== TG 22:5_34:1 ==

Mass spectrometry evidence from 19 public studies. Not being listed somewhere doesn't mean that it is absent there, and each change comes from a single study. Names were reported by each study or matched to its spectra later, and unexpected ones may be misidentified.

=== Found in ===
* blood plasma (Homo sapiens); 4 studies
* liver (Mus musculus); 2 studies
* blood plasma (Mus musculus); 2 studies
* blood serum (Homo sapiens); 1 study
* adipose stem cells (Homo sapiens); 1 study
* umbilical cord blood plasma (Homo sapiens); 1 study
* MCF-7 cells (Homo sapiens); 1 study
* feces (Homo sapiens); 1 study
* A549 cells (Homo sapiens); 1 study
* T3M4 cells (Homo sapiens); 1 study
* bone marrow-derived macrophages (Mus musculus); 1 study
* liver tumor (Mus musculus); 1 study
* white adipose tissue (Myotis lucifugus); 1 study
* liver (Rattus norvegicus); 1 study

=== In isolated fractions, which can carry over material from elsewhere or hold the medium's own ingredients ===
* SH-SY5Y cells, endolysosomes (Homo sapiens); 1 study

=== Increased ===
* acetylated LDL preload vs untreated [bone marrow-derived macrophages from male C57BL/6J mice]: 9.2-fold (n=4)
* TLR3 ligand (48 h) vs untreated [bone marrow-derived macrophages from male C57BL/6J mice]: 25-fold (n=4)
* TLR4 ligand (48 h) vs untreated [bone marrow-derived macrophages from male C57BL/6J mice]: 37-fold (n=4)
* TLR2 ligand (48 h) vs no ligand, both preloaded with acetylated LDL [bone marrow-derived macrophages from male C57BL/6J mice]: 1.5-fold (n=4); this study has 3 more such comparisons
* TLR3 ligand (24 h) vs untreated [bone marrow-derived macrophages differentiated in culture from C57BL/6J mice]: 6.7-fold (n=4)
* TLR4 ligand (24 h) vs untreated [bone marrow-derived macrophages differentiated in culture from C57BL/6J mice]: 3.2-fold (n=4)
* TLR3 ligand (48 h) vs untreated [bone marrow-derived macrophages differentiated in culture from C57BL/6J mice]: 22-fold (n=4)
* TLR4 ligand (48 h) vs untreated [bone marrow-derived macrophages differentiated in culture from C57BL/6J mice]: 8.9-fold (n=4)
* TLR7 ligand (48 h) vs untreated [bone marrow-derived macrophages differentiated in culture from C57BL/6J mice]: 2.4-fold (n=4)
* TLR2 ligand (48 h) vs untreated, wild type [bone marrow-derived macrophages from C57BL/6J mice]: 2.1-fold (n=4)
* TLR3 ligand (48 h) vs untreated, wild type [bone marrow-derived macrophages from C57BL/6J mice]: 17-fold (n=3)
* TLR4 ligand (48 h) vs untreated, wild type [bone marrow-derived macrophages from C57BL/6J mice]: 14-fold (n=4)
* TLR2 ligand (48 h) vs untreated, TRIF knockout [bone marrow-derived macrophages from C57BL/6J mice]: 1.7-fold (n=4)
* TLR4 ligand (48 h) vs untreated, TRIF knockout [bone marrow-derived macrophages from C57BL/6J mice]: 4.1-fold (n=3)
* TLR3 ligand (48 h) vs untreated [bone marrow-derived macrophages from C57BL/6J mice]: 43-fold (n=4)
* TLR4 ligand (48 h) vs untreated [bone marrow-derived macrophages from C57BL/6J mice]: 14-fold (n=4)
* TLR7 ligand (48 h) vs untreated [bone marrow-derived macrophages from C57BL/6J mice]: 7.7-fold (n=4)
* TLR9 ligand (48 h) vs untreated [bone marrow-derived macrophages from C57BL/6J mice]: 2.9-fold (n=4)
* TLR4 ligand (48 h) vs untreated, in MyD88 knockout [bone marrow-derived macrophages from C57BL/6J mice]: 2.4-fold (n=4)
* interferon-gamma vs untreated [bone marrow-derived macrophages from C57BL/6J mice, wild-type]: 2.5-fold (n=4)
* TLR3 ligand vs untreated [bone marrow-derived macrophages from C57BL/6J mice, wild-type]: 14-fold (n=4)
* TLR4 ligand vs untreated [bone marrow-derived macrophages from C57BL/6J mice, wild-type]: 4.7-fold (n=4)
* TLR4 ligand plus interferon-gamma vs untreated [bone marrow-derived macrophages from C57BL/6J mice, wild-type]: 16-fold (n=4); this study has 3 more such comparisons
* high fat diet vs control diet, both PBS injected [liver of adult male C57BL/6N mice]: 14-fold (n=4)
* giredestrant (7 days) vs DMSO [human MCF-7 breast cancer cells]: 3.6-fold (n=4)
* giredestrant (14 days) vs DMSO [human MCF-7 breast cancer cells]: 2.1-fold (n=4)
* giredestrant (1 nM, 7 days) vs DMSO [human MCF-7 breast cancer cells]: 3.5-fold (n=4)
* palbociclib (200 nM, 7 days) vs DMSO [human MCF-7 breast cancer cells]: 2.2-fold (n=4)
* giredestrant plus palbociclib (7 days) vs DMSO [human MCF-7 breast cancer cells]: 9.1-fold (n=4)
* giredestrant (1 nM, 7 days) vs DMSO [human T-47D breast cancer cells]: 2.1-fold (n=4)
* palbociclib (200 nM, 7 days) vs DMSO [human T-47D breast cancer cells]: 1.7-fold (n=4)
* giredestrant plus palbociclib (7 days) vs DMSO [human T-47D breast cancer cells]: 2.2-fold (n=4)

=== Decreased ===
* LCT-MCT ketogenic diet vs control diet [plasma of mice bearing WM47 human melanoma xenografts]: 1.7-fold (n=7)
* TLR2 ligand (48 h) vs untreated [bone marrow-derived macrophages from male C57BL/6J mice]: 1.5-fold (n=4)